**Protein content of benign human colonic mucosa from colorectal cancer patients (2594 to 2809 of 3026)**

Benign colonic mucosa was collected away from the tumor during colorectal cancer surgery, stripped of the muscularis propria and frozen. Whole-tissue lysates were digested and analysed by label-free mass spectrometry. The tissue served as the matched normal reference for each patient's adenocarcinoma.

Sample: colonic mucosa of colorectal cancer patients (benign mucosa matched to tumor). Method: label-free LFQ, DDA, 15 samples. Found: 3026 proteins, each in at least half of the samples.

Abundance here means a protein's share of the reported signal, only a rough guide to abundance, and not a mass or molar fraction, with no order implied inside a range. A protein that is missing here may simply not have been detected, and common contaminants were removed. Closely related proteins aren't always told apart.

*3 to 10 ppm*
{"gene name": "AAMDC", "protein name": "Mth938 domain-containing protein"}
{"gene name": "AARS2", "protein name": "Alanine--tRNA ligase, mitochondrial"}
{"gene name": "ABAT", "protein name": "4-aminobutyrate aminotransferase, mitochondrial"}
{"gene name": "ABLIM1", "protein name": "Actin-binding LIM protein 1"}
{"gene name": "ACP6", "protein name": "Lysophosphatidic acid phosphatase type 6"}
{"gene name": "ACSM3", "protein name": "Acyl-coenzyme A synthetase ACSM3, mitochondrial"}
{"gene name": "AP1S1", "protein name": "AP-1 complex subunit sigma-1A"}
{"gene name": "AP2S1", "protein name": "AP-2 complex subunit sigma"}
{"gene name": "AP3S1", "protein name": "AP-3 complex subunit sigma-1"}
{"gene name": "APOC1", "protein name": "Apolipoprotein C-I"}
{"gene name": "APOL2", "protein name": "Apolipoprotein L2"}
{"gene name": "ARFGAP2", "protein name": "ADP-ribosylation factor GTPase-activating protein 2"}
{"gene name": "ARFIP2", "protein name": "Arfaptin-2"}
{"gene name": "ARHGAP4", "protein name": "Rho GTPase-activating protein 4"}
{"gene name": "ATP6V0A1", "protein name": "V-type proton ATPase 116 kDa subunit a 1"}
{"gene name": "ATXN10", "protein name": "Ataxin-10"}
{"gene name": "ATXN2L", "protein name": "Ataxin-2-like protein"}
{"gene name": "BACC1", "protein name": "BPTF-associated chromatin complex component 1"}
{"gene name": "BPHL", "protein name": "Serine hydrolase BPHL"}
{"gene name": "BRK1", "protein name": "Protein BRICK1"}
{"gene name": "C0LQF2", "protein name": "Deoxyribonuclease-2-alpha"}
{"gene name": "C8orf82", "protein name": "UPF0598 protein C8orf82"}
{"gene name": "CAPN9", "protein name": "Calpain-9"}
{"gene name": "CASP10", "protein name": "Caspase-10"}
{"gene name": "CASP3", "protein name": "Caspase-3"}
{"gene name": "CD163L1", "protein name": "Scavenger receptor cysteine-rich type 1 protein M160"}
{"gene name": "CD47", "protein name": "Leukocyte surface antigen CD47"}
{"gene name": "CHMP2A", "protein name": "Charged multivesicular body protein 2a"}
{"gene name": "CIAO1", "protein name": "Probable cytosolic iron-sulfur protein assembly protein CIAO1"}
{"gene name": "CLIP1", "protein name": "CAP-Gly domain-containing linker protein 1"}
{"gene name": "CLUH", "protein name": "Clustered mitochondria protein homolog"}
{"gene name": "COL3A1", "protein name": "Collagen alpha-1(III) chain"}
{"gene name": "COMTD1", "protein name": "Catechol O-methyltransferase domain-containing protein 1"}
{"gene name": "COPS5", "protein name": "COP9 signalosome complex subunit 5"}
{"gene name": "COQ6", "protein name": "Ubiquinone biosynthesis monooxygenase COQ6, mitochondrial"}
{"gene name": "CPB1", "protein name": "Carboxypeptidase B"}
{"gene name": "CPQ", "protein name": "Carboxypeptidase Q"}
{"gene name": "CRELD2", "protein name": "Protein disulfide isomerase CRELD2"}
{"gene name": "CSTF3", "protein name": "Cleavage stimulation factor subunit 3"}
{"gene name": "CXADR", "protein name": "Coxsackievirus and adenovirus receptor"}
{"gene name": "CYP2S1", "protein name": "Cytochrome P450 2S1"}
{"gene name": "DCTN3", "protein name": "Dynactin subunit 3"}
{"gene name": "DDI2", "protein name": "Protein DDI1 homolog 2"}
{"gene name": "DDX39A", "protein name": "ATP-dependent RNA helicase DDX39A"}
{"gene name": "DGKA", "protein name": "Diacylglycerol kinase alpha"}
{"gene name": "DIAPH2", "protein name": "Protein diaphanous homolog 2"}
{"gene name": "DNAJB4", "protein name": "DnaJ homolog subfamily B member 4"}
{"gene name": "DUT", "protein name": "Deoxyuridine 5'-triphosphate nucleotidohydrolase, mitochondrial"}
{"gene name": "DYNLT3", "protein name": "Dynein light chain Tctex-type 3"}
{"gene name": "EFEMP2", "protein name": "EGF-containing fibulin-like extracellular matrix protein 2"}
{"gene name": "ELMO1", "protein name": "Engulfment and cell motility protein 1"}
{"gene name": "EPS8", "protein name": "Epidermal growth factor receptor kinase substrate 8"}
{"gene name": "ERLEC1", "protein name": "Endoplasmic reticulum lectin 1"}
{"gene name": "EXOC2", "protein name": "Exocyst complex component 2"}
{"gene name": "FGL2", "protein name": "Fibroleukin"}
{"gene name": "FHL3", "protein name": "Four and a half LIM domains protein 3"}
{"gene name": "FKBP15", "protein name": "FK506-binding protein 15"}
{"gene name": "FKBP8", "protein name": "Peptidyl-prolyl cis-trans isomerase FKBP8"}
{"gene name": "FKBP9", "protein name": "Peptidyl-prolyl cis-trans isomerase FKBP9"}
{"gene name": "FUT3/FUT5/FUT6", "protein name": "3-galactosyl-N-acetylglucosaminide 4-alpha-L-fucosyltransferase FUT3"}
{"gene name": "GALNT2", "protein name": "Polypeptide N-acetylgalactosaminyltransferase 2"}
{"gene name": "GALNT4", "protein name": "Polypeptide N-acetylgalactosaminyltransferase 4"}
{"gene name": "GDPD3", "protein name": "Lysophospholipase D GDPD3"}
{"gene name": "GIMAP4", "protein name": "GTPase IMAP family member 4"}
{"gene name": "GMFG", "protein name": "Glia maturation factor gamma"}
{"gene name": "GPS1", "protein name": "COP9 signalosome complex subunit 1"}
{"gene name": "GRIPAP1", "protein name": "GRIP1-associated protein 1"}
{"gene name": "GTF2F2", "protein name": "General transcription factor IIF subunit 2"}
{"gene name": "GUCA2A", "protein name": "Guanylin"}
{"gene name": "GUK1", "protein name": "Guanylate kinase"}
{"gene name": "HDGFL3", "protein name": "Hepatoma-derived growth factor-related protein 3"}
{"gene name": "HECTD4", "protein name": "Probable E3 ubiquitin-protein ligase HECTD4"}
{"gene name": "HM13", "protein name": "Signal peptide peptidase"}
{"gene name": "HMGB3", "protein name": "High mobility group protein B3"}
{"gene name": "HNF4A", "protein name": "Hepatocyte nuclear factor 4-alpha"}
{"gene name": "HOOK1", "protein name": "Protein Hook homolog 1"}
{"gene name": "HTATSF1", "protein name": "17S U2 SnRNP complex component HTATSF1"}
{"gene name": "ICAM1", "protein name": "Intercellular adhesion molecule 1"}
{"gene name": "IGKV2-24/IGKV2D-24", "protein name": "Immunoglobulin kappa variable 2-24"}
{"gene name": "LACTB2", "protein name": "Endoribonuclease LACTB2"}
{"gene name": "LEMD2", "protein name": "LEM domain-containing protein 2"}
{"gene name": "LMCD1", "protein name": "LIM and cysteine-rich domains protein 1"}
{"gene name": "LPCAT2", "protein name": "Lysophosphatidylcholine acyltransferase 2"}
{"gene name": "LPCAT3", "protein name": "Lysophospholipid acyltransferase 5"}
{"gene name": "LSM6", "protein name": "U6 snRNA-associated Sm-like protein LSm6"}
{"gene name": "LSS", "protein name": "Lanosterol synthase"}
{"gene name": "LYPLAL1", "protein name": "Lysophospholipase-like protein 1"}
{"gene name": "MACROH2A2", "protein name": "Core histone macro-H2A.2"}
{"gene name": "MAGT1", "protein name": "Dolichyl-diphosphooligosaccharide--protein glycosyltransferase subunit MAGT1"}
{"gene name": "MATN2", "protein name": "Matrilin-2"}
{"gene name": "MCM3", "protein name": "DNA replication licensing factor MCM3"}
{"gene name": "MCM6", "protein name": "DNA replication licensing factor MCM6"}
{"gene name": "MIX23", "protein name": "Protein MIX23"}
{"gene name": "MMAB", "protein name": "Corrinoid adenosyltransferase MMAB"}
{"gene name": "MRE11", "protein name": "Double-strand break repair protein MRE11"}
{"gene name": "MRPL15", "protein name": "Large ribosomal subunit protein uL15m"}
{"gene name": "MRPL17", "protein name": "Large ribosomal subunit protein bL17m"}
{"gene name": "MRPL19", "protein name": "Large ribosomal subunit protein bL19m"}
{"gene name": "MRPL24", "protein name": "Large ribosomal subunit protein uL24m"}
{"gene name": "MRPL38", "protein name": "Large ribosomal subunit protein mL38"}
{"gene name": "MRPL45", "protein name": "Large ribosomal subunit protein mL45"}
{"gene name": "MRPS31", "protein name": "Small ribosomal subunit protein mS31"}
{"gene name": "MSH2", "protein name": "DNA mismatch repair protein Msh2"}
{"gene name": "MTA2", "protein name": "Metastasis-associated protein MTA2"}
{"gene name": "MYBBP1A", "protein name": "Myb-binding protein 1A"}
{"gene name": "MYO1F", "protein name": "Unconventional myosin-If"}
{"gene name": "NAA50", "protein name": "N-alpha-acetyltransferase 50"}
{"gene name": "NADSYN1", "protein name": "Glutamine-dependent NAD(+) synthetase"}
{"gene name": "ND1", "protein name": "NADH-ubiquinone oxidoreductase chain 1"}
{"gene name": "NDUFA11", "protein name": "NADH dehydrogenase [ubiquinone] 1 alpha subcomplex subunit 11"}
{"gene name": "NDUFAF2", "protein name": "NADH dehydrogenase [ubiquinone] 1 alpha subcomplex assembly factor 2"}
{"gene name": "NEU1", "protein name": "Sialidase-1"}
{"gene name": "NFS1", "protein name": "Cysteine desulfurase"}
{"gene name": "NIPSNAP3A", "protein name": "Protein NipSnap homolog 3A"}
{"gene name": "NLN", "protein name": "Neurolysin, mitochondrial"}
{"gene name": "NME3", "protein name": "Nucleoside diphosphate kinase 3"}
{"gene name": "NSDHL", "protein name": "Sterol-4-alpha-carboxylate 3-dehydrogenase, decarboxylating"}
{"gene name": "NUMB", "protein name": "Protein numb homolog"}
{"gene name": "NUP50", "protein name": "Nuclear pore complex protein Nup50"}
{"gene name": "NUP98", "protein name": "Nuclear pore complex protein Nup98-Nup96"}
{"gene name": "OVCA2", "protein name": "Esterase OVCA2"}
{"gene name": "OXSM", "protein name": "3-oxoacyl-[acyl-carrier-protein] synthase, mitochondrial"}
{"gene name": "P4HA1", "protein name": "Prolyl 4-hydroxylase subunit alpha-1"}
{"gene name": "PCYT2", "protein name": "Ethanolamine-phosphate cytidylyltransferase"}
{"gene name": "PDK1", "protein name": "[Pyruvate dehydrogenase (acetyl-transferring)] kinase isozyme 1, mitochondrial"}
{"gene name": "PDLIM2", "protein name": "PDZ and LIM domain protein 2"}
{"gene name": "PFDN1", "protein name": "Prefoldin subunit 1"}
{"gene name": "PFDN2", "protein name": "Prefoldin subunit 2"}
{"gene name": "PHF5A", "protein name": "PHD finger-like domain-containing protein 5A"}
{"gene name": "PIP4K2A", "protein name": "Phosphatidylinositol 5-phosphate 4-kinase type-2 alpha"}
{"gene name": "PLGRKT", "protein name": "Plasminogen receptor (KT)"}
{"gene name": "POLR1C", "protein name": "DNA-directed RNA polymerases I and III subunit RPAC1"}
{"gene name": "POLR2B", "protein name": "DNA-directed RNA polymerase II subunit RPB2"}
{"gene name": "POLR2C", "protein name": "DNA-directed RNA polymerase II subunit RPB3"}
{"gene name": "PPM1G", "protein name": "Protein phosphatase 1G"}
{"gene name": "PPME1", "protein name": "Protein phosphatase methylesterase 1"}
{"gene name": "PPP1R2/PPP1R2B", "protein name": "Protein phosphatase inhibitor 2"}
{"gene name": "PPP2R5E", "protein name": "Serine/threonine-protein phosphatase 2A 56 kDa regulatory subunit epsilon isoform"}
{"gene name": "PQBP1", "protein name": "Polyglutamine-binding protein 1"}
{"gene name": "PRPF6", "protein name": "Pre-mRNA-processing factor 6"}
{"gene name": "PRPS1", "protein name": "Ribose-phosphate pyrophosphokinase 1"}
{"gene name": "PTPN1", "protein name": "Tyrosine-protein phosphatase non-receptor type 1"}
{"gene name": "PTPN23", "protein name": "Tyrosine-protein phosphatase non-receptor type 23"}
{"gene name": "PTRH2", "protein name": "Peptidyl-tRNA hydrolase 2, mitochondrial"}
{"gene name": "RAB25", "protein name": "Ras-related protein Rab-25"}
{"gene name": "RAB3D", "protein name": "Ras-related protein Rab-3D"}
{"gene name": "RABGAP1", "protein name": "Rab GTPase-activating protein 1"}
{"gene name": "RAE1", "protein name": "mRNA export factor RAE1"}
{"gene name": "RALB", "protein name": "Ras-related protein Ral-B"}
{"gene name": "RELA", "protein name": "Transcription factor p65"}
{"gene name": "RER1", "protein name": "Protein RER1"}
{"gene name": "RMDN1", "protein name": "Regulator of microtubule dynamics protein 1"}
{"gene name": "RNASE6", "protein name": "Ribonuclease K6"}
{"gene name": "RNPS1", "protein name": "RNA-binding protein with serine-rich domain 1"}
{"gene name": "RPL36AL/RPL36A", "protein name": "Ribosomal protein eL42-like"}
{"gene name": "S100A12", "protein name": "Protein S100-A12"}
{"gene name": "scFv", "protein name": "Single-chain Fv"}
{"gene name": "SCYL2", "protein name": "SCY1-like protein 2"}
{"gene name": "SDR39U1", "protein name": "Epimerase family protein SDR39U1"}
{"gene name": "SEC63", "protein name": "Translocation protein SEC63 homolog"}
{"gene name": "SERPINA7", "protein name": "Thyroxine-binding globulin"}
{"gene name": "SF3A2", "protein name": "Splicing factor 3A subunit 2"}
{"gene name": "SF3B5", "protein name": "Splicing factor 3B subunit 5"}
{"gene name": "SGCD", "protein name": "Delta-sarcoglycan"}
{"gene name": "SGPL1", "protein name": "Sphingosine-1-phosphate lyase 1"}
{"gene name": "SLC16A1", "protein name": "Monocarboxylate transporter 1"}
{"gene name": "SLTM", "protein name": "SAFB-like transcription modulator"}
{"gene name": "SMAP", "protein name": "Small acidic protein"}
{"gene name": "SMAP1", "protein name": "Stromal membrane-associated protein 1"}
{"gene name": "SNAP23", "protein name": "Synaptosomal-associated protein 23"}
{"gene name": "SNRPC", "protein name": "U1 small nuclear ribonucleoprotein C"}
{"gene name": "SNW1", "protein name": "SNW domain-containing protein 1"}
{"gene name": "SPATS2L", "protein name": "SPATS2-like protein"}
{"gene name": "SPCS1", "protein name": "Signal peptidase complex subunit 1"}
{"gene name": "SPCS3", "protein name": "Signal peptidase complex subunit 3"}
{"gene name": "SPTLC2", "protein name": "Serine palmitoyltransferase 2"}
{"gene name": "SREK1", "protein name": "Splicing regulatory glutamine/lysine-rich protein 1"}
{"gene name": "SRPRA", "protein name": "Signal recognition particle receptor subunit alpha"}
{"gene name": "SRRM1", "protein name": "Serine/arginine repetitive matrix protein 1"}
{"gene name": "SRSF11", "protein name": "Serine/arginine-rich splicing factor 11"}
{"gene name": "STAG2", "protein name": "Cohesin subunit SA-2"}
{"gene name": "STAP2", "protein name": "Signal-transducing adaptor protein 2"}
{"gene name": "STBD1", "protein name": "Starch-binding domain-containing protein 1"}
{"gene name": "STK26", "protein name": "Serine/threonine-protein kinase 26"}
{"gene name": "SUOX", "protein name": "Sulfite oxidase, mitochondrial"}
{"gene name": "SWAP70", "protein name": "Switch-associated protein 70"}
{"gene name": "TBC1D15", "protein name": "TBC1 domain family member 15"}
{"gene name": "TDP2", "protein name": "Tyrosyl-DNA phosphodiesterase 2"}
{"gene name": "TERF2IP", "protein name": "Telomeric repeat-binding factor 2-interacting protein 1"}
{"gene name": "THOC6", "protein name": "THO complex subunit 6"}
{"gene name": "TIMM50", "protein name": "Mitochondrial import inner membrane translocase subunit TIM50"}
{"gene name": "TMT1B", "protein name": "Thiol S-methyltransferase TMT1B"}
{"gene name": "TMX2", "protein name": "Thioredoxin-related transmembrane protein 2"}
{"gene name": "TNFAIP8", "protein name": "Tumor necrosis factor alpha-induced protein 8"}
{"gene name": "TOP2A", "protein name": "DNA topoisomerase 2-alpha"}
{"gene name": "TRIM2", "protein name": "Tripartite motif-containing protein 2"}
{"gene name": "TRPV1", "protein name": ""}
{"gene name": "U2SURP", "protein name": "U2 snRNP-associated SURP motif-containing protein"}
{"gene name": "UBA7", "protein name": "Ubiquitin-like modifier-activating enzyme 7"}
{"gene name": "UBAP2L", "protein name": "Ubiquitin-associated protein 2-like"}
{"gene name": "UBE2L6", "protein name": "Ubiquitin/ISG15-conjugating enzyme E2 L6"}
{"gene name": "UBE3A", "protein name": "Ubiquitin-protein ligase E3A"}
{"gene name": "UBE4A", "protein name": "Ubiquitin conjugation factor E4 A"}
{"gene name": "UQCR10", "protein name": "Cytochrome b-c1 complex subunit 9"}
{"gene name": "USP10", "protein name": "Ubiquitin carboxyl-terminal hydrolase 10"}
{"gene name": "USP39", "protein name": "Ubiquitin carboxyl-terminal hydrolase 39"}
{"gene name": "V9H1D9", "protein name": "Alpha globin"}
{"gene name": "VAMP8", "protein name": "Vesicle-associated membrane protein 8"}
{"gene name": "VPS11", "protein name": "Vacuolar protein sorting-associated protein 11 homolog"}
{"gene name": "VPS36", "protein name": "Vacuolar protein-sorting-associated protein 36"}
{"gene name": "VWA3B", "protein name": "von Willebrand factor A domain-containing protein 3B"}
{"gene name": "VWA8", "protein name": "von Willebrand factor A domain-containing protein 8"}
{"gene name": "WARS2", "protein name": "Tryptophan--tRNA ligase, mitochondrial"}
{"gene name": "WASL", "protein name": "Actin nucleation-promoting factor WASL"}
{"gene name": "YKT6", "protein name": "Synaptobrevin homolog YKT6"}
{"gene name": "ZFPL1", "protein name": "Zinc finger protein-like 1"}